WDR59 (GATOR2 complex protein WDR59), Homo sapiens

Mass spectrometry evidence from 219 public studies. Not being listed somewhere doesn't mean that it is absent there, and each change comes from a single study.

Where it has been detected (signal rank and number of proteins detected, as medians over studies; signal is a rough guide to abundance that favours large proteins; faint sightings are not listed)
trophectoderm-like cells; #1900 of 8600 (1 study)
skeletal muscle fibers; #1200 of 2400 (1 study)
D283 Med cells; #2400 of 9600 (1 study)
skin tumor; #2400 of 6500 (1 study)
organotypic epidermis; #2700 of 6700 (1 study)
colorectal cancer organoids; #2800 of 6400 (1 study)
NCI-H2030 cells; #2800 of 6200 (1 study)
HFFF-TERT fibroblasts (Homo sapiens with human cytomegalovirus); #2700 of 5800 (1 study)
HEK293T cells (Homo sapiens with Severe acute respiratory syndrome coronavirus 2); #2600 of 5200 (1 study)
CD8+ CAR-T cells; #2900 of 6400 (1 study)
kidney tubular epithelial cells; #3500 of 9200 (1 study)
lentoid bodies; #3500 of 8700 (1 study)
LP-1 cells; #3400 of 8100 (1 study)
hCMEC/D3 cells; #2100 of 3200 (1 study)
anterior lens capsule; #2800 of 5500 (1 study)
JJN-3 cells; #3500 of 8400 (1 study)
induced pluripotent stem cells; #3400 of 7800 (9 studies, middle half 3100 to 4300)
BT-20 cells; #3500 of 8100 (1 study)
adrenal gland; #3100 of 6300 (1 study)
cancer cell lines; #3400 of 7300 (1 study)
iPSC-derived retinal pigment epithelium; #3500 of 7600 (1 study)
retinal pigment epithelium; #3400 of 7100 (1 study)
HUVEC-CS cells; #3200 of 5900 (1 study)
hepatocytes; #3000 of 5200 (2 studies, 2400 to 3500)
embryoid bodies; #3500 of 7200 (1 study)
kidney; #3300 of 6400 (1 study)
LNCaP cells; #3700 of 7600 (2 studies, 3600 to 3700)
patient-derived tumoroids; #3500 of 6600 (1 study)
NCI-H660 cells; #4200 of 9500 (1 study)
GAMG cells; #3500 of 6600 (1 study)
NALM-6 cells; #4000 of 8100 (1 study)
LS180 cells; #4600 of 11000 (1 study)
RC-K8 cells; #3900 of 7800 (1 study)
SK-BR-3 cells; #3300 of 5600 (1 study)
1321N1 cells; #4600 of 11000 (1 study)
HT-1080 cells; #4200 of 8900 (1 study)
MAST109 cells; #4200 of 8700 (1 study)
AML cells; #3600 of 6300 (2 studies, 3400 to 3700)
KCNR cells; #4200 of 8700 (1 study)
bone marrow plasma cells; #3500 of 5900 (1 study)
Mast97 cells; #4200 of 8700 (1 study)
embryonic stem cells; #4300 of 9000 (3 studies, 3800 to 5500)
MDA-MB-468 cells; #4200 of 8200 (2 studies, 3800 to 4600)
iPSC-derived neurons; #3700 of 6300 (2 studies, 3100 to 4400)
pancreatic islets; #3900 of 6900 (1 study)
sperm; #3400 of 5000 (1 study)
U2OS cells; #4200 of 7700 (4 studies, 3200 to 5100)
cultured breast cell line; #4000 of 6900 (1 study)
A2780 cells; #4200 of 7600 (2 studies, 3600 to 4800)
NCI-H1568 cells; #4100 of 7200 (1 study)
exocrine pancreas; #4000 of 6700 (1 study)
CD34+ hematopoietic stem/progenitor cells; #4100 of 7000 (1 study)
foreskin fibroblasts; #4200 of 7200 (1 study)
MCF10A cells; #4200 of 7200 (3 studies, 3700 to 5000)
renal proximal tubular epithelial cells (Homo sapiens with BK polyomavirus); #4000 of 6400 (1 study)
MIA PaCa-2 cells; #4100 of 7000 (3 studies, 3700 to 5800)
HL-60 cells; #3800 of 5900 (1 study)
mesenchymal stem cells; #4100 of 6800 (1 study)
renal proximal tubular epithelial cells; #4000 of 6400 (1 study)
OPM-2 cells; #4500 of 8100 (1 study)
PC-3 cells; #4600 of 8300 (2 studies, 4000 to 5100)
LS1034 cells; #4500 of 7900 (1 study)
K562 cells; #4400 of 7400 (10 studies, middle half 3800 to 4800)
cultured cancer cells; #4700 of 8300 (1 study)
OCI-Ly1 cells; #4500 of 7900 (1 study)
Caco-2 cells; #4300 of 7100 (2 studies, 3700 to 4900)
A549 cells; #4600 of 7900 (5 studies, 3400 to 5700)
valve interstitial cells; #4500 of 7600 (1 study)
SK-N-BE(2) cells; #4500 of 7600 (1 study)
SW620 cells; #4600 of 7900 (1 study)
prostate cancer organoids; #4300 of 7100 (1 study)
fibroblasts; #4300 of 7000 (2 studies)
lung; #5100 of 9800 (2 studies, 5100 to 5200)
fibroblasts (Homo sapiens with Human betaherpesvirus 5); #4300 of 6900 (1 study)
fibroblasts (Homo sapiens with Murine respirovirus); #4400 of 7300 (1 study)
KBM-7 cells; #4500 of 7500 (1 study)
DLD-1 cells; #5000 of 9300 (2 studies, 3700 to 6400)
NCI-H929 cells; #4800 of 8500 (1 study)
proximal tubular epithelial cells; #4200 of 6400 (1 study)
MRC-5 cells; #4000 of 5900 (1 study)
RKO cells; #4200 of 6500 (2 studies, 3600 to 4800)
Jurkat cells; #4600 of 7500 (5 studies, 3700 to 6000)
HFFF2 cells; #4300 of 6700 (1 study)
VCaP cells; #4500 of 7100 (1 study)
iPSC-derived astrocytes; #4400 of 6900 (2 studies, 4300 to 4500)
MRC-5 cells (Homo sapiens with Simian adenovirus Y25 with Severe acute respiratory syndrome coronavirus 2); #4100 of 5900 (1 study)
SUM159PT cells; #4100 of 6000 (2 studies, 3800 to 4500)
Huh7 cells (Homo sapiens with SARS coronavirus); #4300 of 6500 (1 study)
OV81.2 cells; #4500 of 7200 (1 study)
prefrontal cortex; #5000 of 8500 (1 study)
HepG2 cells; #4900 of 8200 (9 studies, middle half 4500 to 5600)
iPSC-derived neural cells; #4900 of 8300 (1 study)
HAP1 cells; #4800 of 7900 (4 studies, 4300 to 5700)
SH-SY5Y cells; #4900 of 8100 (8 studies, middle half 4400 to 5400)
SaOS-2 cells; #4500 of 7000 (1 study)
BT-549 cells; #4600 of 7200 (2 studies, 4400 to 4900)
kidney cortex; #4300 of 6200 (1 study)
HCT116 cells; #4800 of 7900 (4 studies, 3300 to 5200)
HMy2.C1R cells; #4800 of 7700 (1 study)
iPSC-derived microglia; #4500 of 6700 (2 studies, 4400 to 4500)
MCF-7 cells; #4900 of 7900 (8 studies, middle half 4100 to 5100)
articular chondrocytes; #4700 of 7200 (1 study)
SK-MEL-28 cells; #5700 of 11000 (1 study)
Huh7 cells; #4800 of 7600 (5 studies, 2500 to 6300)
midbrain organoids; #4400 of 6300 (1 study)
head and neck squamous cell carcinoma tumor; #5300 of 9200 (1 study)
mobilized peripheral blood CD34+ cells; #5000 of 8300 (1 study)
GSC456 glioblastoma stem cells; #4600 of 7000 (1 study)
breast tumor; #4500 of 6700 (1 study)
A431 cells; #4900 of 7900 (1 study)
LM2 cells; #4700 of 7100 (1 study)
transplanted colon organoids; #4600 of 6700 (1 study)
melanoma cells; #4900 of 7400 (1 study)
skin organoid epidermis; #4700 of 7100 (1 study)
MDA-MB-231 cells; #5500 of 9300 (4 studies, 3200 to 5800)
HEK293 cells; #5100 of 8200 (11 studies, middle half 4400 to 5400)
OV231 cells; #4800 of 7200 (1 study)
BT-474 cells; #5000 of 7700 (2 studies, 3500 to 6600)
HFFF2 cells (Homo sapiens with Human betaherpesvirus 5); #4700 of 6800 (1 study)
BLM cells; #5000 of 7700 (1 study)
lymphoma cell lines; #5400 of 9100 (1 study)
U-87 MG cells; #4900 of 7400 (1 study)
MV4-11 cells; #4900 of 7400 (1 study)
urothelial cells (Homo sapiens with BK polyomavirus); #5000 of 7500 (1 study)
HEK293T cells; #5200 of 8300 (6 studies, 2900 to 6600)
Caco-2 cells (Homo sapiens with Severe acute respiratory syndrome coronavirus 2); #5000 of 7400 (1 study)
NCI-H1975 cells; #5200 of 7900 (1 study)
Calu-3 cells (Homo sapiens with Severe acute respiratory syndrome coronavirus 2); #5000 of 7400 (1 study)
HFFF-TERT fibroblasts (Homo sapiens with Human betaherpesvirus 5); #5200 of 7800 (1 study)
SW480 cells; #5300 of 8200 (2 studies, 4900 to 5800)
Merkel cell carcinoma xenograft tumor (Homo sapiens with Mus musculus); #6100 of 11000 (1 study)
urothelial cells; #5100 of 7500 (1 study)
Calu-3 cells; #5100 of 7400 (1 study)
H441 cells; #5200 of 7600 (1 study)
SK-MEL-2 cells; #5300 of 8000 (1 study)
Ewing sarcoma cells; #5100 of 7300 (1 study)
MD55A3 cells; #5300 of 7700 (1 study)
PSN1 cells; #5700 of 8900 (1 study)
TT cells; #5400 of 8100 (1 study)
293T cells; #5200 of 7600 (1 study)
Huh7 cells (Homo sapiens with Severe acute respiratory syndrome coronavirus 2); #5200 of 7600 (1 study)
PANC-1 cells; #5500 of 8400 (1 study)
293T cells (Homo sapiens with Severe acute respiratory syndrome coronavirus 2); #5300 of 7600 (1 study)
pancreatic tumor; #5500 of 8200 (2 studies, 5300 to 5700)
HT-29 cells; #5900 of 9400 (2 studies, 5300 to 6500)
HUVEC; #5600 of 8500 (1 study)
SK-MEL-147 cells; #5500 of 8000 (1 study)
HaCaT cells; #5700 of 8400 (1 study)
SNU-C5 cells (Homo sapiens with Escherichia coli); #6000 of 9100 (1 study)
lung endothelial cells; #5800 of 8500 (1 study)
kidney endothelial cells; #5800 of 8500 (1 study)
cardiac endothelial cells; #5800 of 8400 (1 study)
brain endothelial cells; #5900 of 8500 (1 study)
aortic endothelial cells; #6000 of 8600 (1 study)

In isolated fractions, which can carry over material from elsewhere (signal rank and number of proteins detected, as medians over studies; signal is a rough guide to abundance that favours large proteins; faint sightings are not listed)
H1299 cells, nuclear inclusions; #800 of 3300 (1 study)
angular gyrus, sarkosyl-insoluble fraction; #1200 of 4000 (1 study)

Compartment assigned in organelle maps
ribosome (UniProt gives lysosome); SGBS adipocytes, CFBE41o- cells

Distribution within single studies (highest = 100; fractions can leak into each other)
U2OS cells 100, HEK293T cells 90, HCT116 cells 67, RPE1 cells 56

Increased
human 1BR3-hTERT immortalized fibroblasts; 6 Gy irradiation (48 h) vs untreated, in PBRM1 knockout cells: 1.5× (n=2)
human HCCLM3 hepatocellular carcinoma cells; TGFB1 (10 ng/mL, 48 h) vs untreated: 2× (n=3)
proliferative early-passage human IMR90 lung fibroblasts; serum starvation (0.01% FBS, 1 day) vs complete medium: 1.6× (n=3)
human induced pluripotent stem cells 201B7 vs human dermal fibroblasts HDF1388 in culture; iPSC 201B7 vs parental dermal fibroblasts: 1.6× (n=3)
human K029A melanoma cells; chronic BRAF-inhibitor resistant vs parental, both DMSO-treated: 1.4× (n=3)
immortalized human KM155C25 skeletal muscle satellite cells; differentiation day 3 (72 h) vs proliferating myoblasts (day -1): 1.7× (n=3)
immortalized human KM155C25 skeletal muscle satellite cells; differentiation day 4 (96 h) vs proliferating myoblasts (day -1): 1.6× (n=3)
human LUHMES cells differentiated towards neurons in culture; day 15 of differentiation vs day 0, wild type: 3.3× (n=3)
human MCF7 breast cancer cells; long-term estrogen-deprived (LTED) vs parental, both serum-starved and unstimulated: 1.8× (n=3)
human MCF7 breast cancer cells; long-term estrogen-deprived (LTED) cells in their own estrogen-free medium vs parental cells in normal medium: 1.9× (n=3)
human MCF7 breast cancer cells; long-term estrogen deprivation vs parental regular medium: 1.7× (n=3)
human U-2 OS osteosarcoma cells; CPSF6 knockdown vs non-silencing control, both at 39 °C: 1.6× (n=4)
human WI-38 fibroblast cells; aging vs control: 1.5×

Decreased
primary B cells isolated from human peripheral blood and cultured; EBV infection (2 days) vs uninfected: 1.4× (n=3)
primary B cells isolated from human peripheral blood and cultured; EBV infection (4 days) vs uninfected: 1.9× (n=3)
primary B cells isolated from human peripheral blood and cultured; EBV infection (7 days) vs uninfected: 1.8× (n=3)
primary B cells isolated from human peripheral blood and cultured; EBV infection (14 days) vs uninfected: 1.5× (n=3)
brain microvessels isolated from post-mortem human cortex; development group (neonates and infants) vs children and adults: 2.1× (n=10)
10-week cortical organoids differentiated from human induced pluripotent stem cells vs human induced pluripotent stem cells (UCLiOO017-A-1 line); cortical organoids (IDMA medium) vs undifferentiated iPSCs: 5.6× (n=3)
human HCT116 colorectal cancer cells; BRG1 knockout after 8 months vs early time point: 1.5× (n=2)
human HCT-116 colon cancer cells; CB039 (24 h) vs DMSO: 1.7× (n=4)
human HCT-116 colon cancer cells; CB093 (24 h) vs DMSO: 1.5× (n=4)
human HEK293T cells; chronic heat stress 39 °C for 4 days vs 37 °C, Hsp90α knockout: 1.5× (n=3)
human hiPSC-derived Ngn2-induced neurons vs human hiPSCs; Ngn2-induced neurons (18 days) vs hiPSCs: 2.1× (n=2)
H9 human embryonic stem cells differentiating into induced neurons by NGN2 induction; day 1 vs day 0 of neuronal differentiation: 2.2× (n=2)
H9 human embryonic stem cells differentiating into induced neurons by NGN2 induction; day 2 vs day 0 of neuronal differentiation: 2.5× (n=2)
H9 human embryonic stem cells differentiating into induced neurons by NGN2 induction; day 4 vs day 0 of neuronal differentiation: 2.4× (n=2)
H9 human embryonic stem cells differentiating into induced neurons by NGN2 induction; day 6 vs day 0 of neuronal differentiation: 2.9× (n=2); this study has 3 more such comparisons
human iPSC-derived cells carrying doxycycline-inducible NGN2, cultured feeder-free; day 14 of neuronal induction vs undifferentiated iPSCs: 1.6× (n=3)
human iPSC-derived cardiomyocytes; day 60 vs day 5 of maturation, cTnC D65A mutant: 2.5× (n=3)
human iPSC-derived endothelial cells vs human induced pluripotent stem cells; iPSC-derived endothelial cells (day 21) vs undifferentiated iPSCs: 2.2× (n=3)
human KOLF2.1J iPSCs differentiated into neurons in culture; day 7 of neuronal differentiation vs undifferentiated iPSCs: 2.3× (n=5)
human KOLF2.1J iPSCs differentiated into neurons in culture; day 10 of neuronal differentiation vs undifferentiated iPSCs: 2.6× (n=5)
human KOLF2.1J iPSCs differentiated into neurons in culture; day 14 of neuronal differentiation vs undifferentiated iPSCs: 2.1× (n=5)
human KOLF2.1J iPSCs differentiated into neurons in culture; day 21 of neuronal differentiation vs undifferentiated iPSCs: 2.9× (n=5)
human KOLF2.1J iPSCs differentiated into neurons in culture; day 28 of neuronal differentiation vs undifferentiated iPSCs: 3.3× (n=5)
human NGN3-inducible iPSC-derived neurons (NGN3m line) differentiated in culture; day 3 vs day 0 of doxycycline-induced NGN3 differentiation: 1.5× (n=3)
human Ff-I01 iPSCs differentiated into hepatocyte-like cells in 2D culture; day 4 of differentiation vs day 0 iPSCs: 1.6× (n=2)
human Ff-I01 iPSCs differentiated into hepatocyte-like cells in 2D culture; day 7 of differentiation vs day 0 iPSCs: 1.7× (n=3)
human Ff-I01 iPSCs differentiated into hepatocyte-like cells in 2D culture; day 9 of differentiation vs day 0 iPSCs: 1.5× (n=3)
human Ff-I01 iPSCs differentiated into hepatocyte-like cells in 2D culture; day 11 of differentiation vs day 0 iPSCs: 1.5× (n=3); this study has 3 more such comparisons
lysosomes isolated by Lyso-IP from human K562 CRISPRi cells (total lysosomal extract); ATP6V1E1 knockdown vs non-targeting control: 2.6× (n=3)
human OE33 oesophageal adenocarcinoma cells; radioresistant OE33R vs parental radiosensitive OE33P: 2.5× (n=4)
human PaTu-8988T pancreatic cancer cells; 5 uM brequinar (24 h) vs DMSO: 1.4× (n=3)
human induced pluripotent stem cell-derived retinal pigment epithelium monolayers; 48 h after enzymatic dissociation vs undissociated monolayer: 1.3× (n=3)
chromatin fraction of human U2OS cells; H2O2 (20 min) vs untreated: 1.6× (n=4)
chromatin fraction of human U2OS cells; H2O2 (60 min) vs untreated: 1.9× (n=4)

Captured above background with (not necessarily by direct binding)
anti-FLAG pull-downs from human 293 cells transfected with FLAG-AK2 vs anti-FLAG pull-downs from human 293 cells transfected with empty vector; FLAG-AK2 pull-down vs empty vector pull-down, both SDA crosslinked in cells: 2.7× (n=3)
anti-FLAG pull-downs from human BT-12 atypical teratoid rhabdoid tumor cells; 3xFLAG-AMBRA1 pull-down vs 3xFLAG alone: quantified only in BT12 AMBRA1 (n=5)
anti-FLAG pull-downs from human BT-16 atypical teratoid rhabdoid tumor cells; 3xFLAG-AMBRA1 pull-down vs 3xFLAG alone, both with pevonedistat: 2.3× (n=5)
anti-FLAG pull-downs from human CHLA-266 atypical teratoid rhabdoid tumor cells; 3xFLAG-AMBRA1 pull-down vs 3xFLAG alone, both with pevonedistat: 2.6× (n=5)
streptavidin pull-downs of biotinylated proteins from human cells with doxycycline-inducible TurboID fusions; RAF1 K375M-TurboID vs GFP-TurboID, both in full medium: 2.1× (n=3)
streptavidin pull-downs of mitochondrial fractions from human cultured cells expressing TurboID (BF) fusions; ATP5A pull-down vs mitochondrial-targeted control, empty vector, DMSO: 2.6× (n=3)
anti-HA pull-downs from human HEK293 cells; P44L HA-N-MYC pull-down vs control pull-down: quantified only in P44L N-MYC (n=2)
streptavidin pull-downs of biotinylated proteins from human Flp-In T-REx 293 cells expressing TurboID fusions; TurboID-TMEM192 vs cytosolic TurboID-NES, both after starvation and replenishment: 11× (n=3)
Strep affinity pull-downs from human HEK293T cells; TwinStrep-AMPK alpha1 pull-down vs vector control pull-down: quantified only in AMPK alpha1 bait (n=3)
anti-GFP pull-downs from human HEK293T cells transiently expressing GFP-fusion proteins; GFP-TRIB3 N-terminal deletion pull-down vs GFP alone: quantified only in TRIB3 dN (n=3)
anti-GFP pull-downs from human HEK293T cells transiently expressing GFP-fusion proteins; GFP-TRIB3 C-terminal deletion pull-down vs GFP alone: quantified only in TRIB3 dC (n=3)
anti-GFP pull-downs from human HEK293T cells transiently expressing GFP-fusion proteins; GFP-TRIB2 pull-down vs GFP alone: 6.1× (n=3)
streptavidin pull-downs of APEX2-biotinylated proteins from human HEK293T cells; lysosomal APEX2 (LAMP1) vs cytosolic APEX2 (NES): 4.6× (n=3)
streptavidin pull-downs of APEX2-biotinylated proteins from human HEK293T cells; late endosome/lysosome APEX2 (LAMTOR1) vs cytosolic APEX2 (NES): 2.5× (n=3)
BioID2 streptavidin pull-downs from human HEK293T cells; BioID2-LRRK2 pull-down vs BioID2 tag alone: quantified only in BioID2-LRRK2 (n=9)

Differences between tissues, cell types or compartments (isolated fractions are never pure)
Homo sapiens CD4+ T cells; nucleus vs cytosol, resting cells: 1.9× higher (n=3)
Homo sapiens; fibroblasts vs iPSCs: 1.4× lower (n=3)
Homo sapiens; HUVECs vs iPSCs: 2.7× lower (n=3)

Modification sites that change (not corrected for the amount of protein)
S564 phosphorylation (Q6PJI9): human RPE1 epithelial cells; DYRK1B-SFB overexpression (doxycycline, 36 h) vs DYRK1B control line: 2.2× higher (n=2)
S564 phosphorylation (Q6PJI9): human RPE-1 retinal pigment epithelial cells; DYRK1A(WT)-SFB overexpression vs parental: 2.3× higher (n=4)
S564 phosphorylation (Q6PJI9): human RPE-1 retinal pigment epithelial cells; kinase-dead DYRK1A(K188R)-SFB vs wild-type DYRK1A-SFB overexpression: 2.5× lower (n=4)
S603 phosphorylation (Q6PJI9): human BL-2 Burkitt lymphoma cells; 30 min anti-IgM stimulation vs unstimulated, both with DMSO solvent: 1.6× lower (n=2)
S603 phosphorylation (Q6PJI9): human PANC-1 pancreatic carcinoma cells; vvDD-IL2 vaccinia virus infection vs mock: 1.5× lower (n=4)
S603 phosphorylation (Q6PJI9): human RPE-1 retinal pigment epithelial cells; kinase-dead DYRK1A(K188R)-SFB vs wild-type DYRK1A-SFB overexpression: 1.4× lower (n=4)
S603 phosphorylation (Q6PJI9): CMAS knockout THP-1 macrophages stimulated with LPS; lipid-tethered Siglec-9 glycopolypeptide vs vehicle, both with LPS for 5 min: 1.4× lower (n=3)
S822 phosphorylation (Q6PJI9): differentiated human SGBS adipocytes at day 12 vs human SGBS preadipocytes; differentiated adipocytes (solvent) vs preadipocytes: 4.3× higher (n=4)
S822 phosphorylation (Q6PJI9): human SW-480 colorectal adenocarcinoma cells; LB-100 (4 µM, 12 h) vs untreated: 1.6× lower (n=4)
S830 phosphorylation (Q6PJI9): human A549 cells; HBSS starvation (1 h) vs fed DMEM: 4.3× lower (n=6)
S830 phosphorylation (Q6PJI9): human cardiac myocytes (HCM) in culture; 10% serum (10 min) vs untreated: 3.3× higher (n=4)
S830 phosphorylation (Q6PJI9): human DLD-1 cells; 10% serum (10 min) vs untreated: 1.8× higher (n=4)
S830 phosphorylation (Q6PJI9): human HaCaT cells; 10% serum (10 min) vs untreated: 5.6× higher (n=4)
S830 phosphorylation (Q6PJI9): human HCT116 cells; Salmonella infection (30 min) vs uninfected: 1.6× higher (n=3)
S830 phosphorylation (Q6PJI9): human MIA PaCa-2 cells; 10% serum (10 min) vs untreated: 2× higher (n=4)
T359 phosphorylation (Q6PJI9): human pluripotent stem cells differentiating into cerebral organoids; 8 days vs 0 min of differentiation: 1.3× lower (n=4)
Y782 phosphorylation (Q6PJI9): human cardiac myocytes (HCM) in culture; 10% serum (10 min) vs untreated: 1.7× lower (n=4)
Y782 phosphorylation (Q6PJI9): human SU-DHL-4 cells; additional 10% serum (10 min) vs untreated: 3.5× higher (n=4)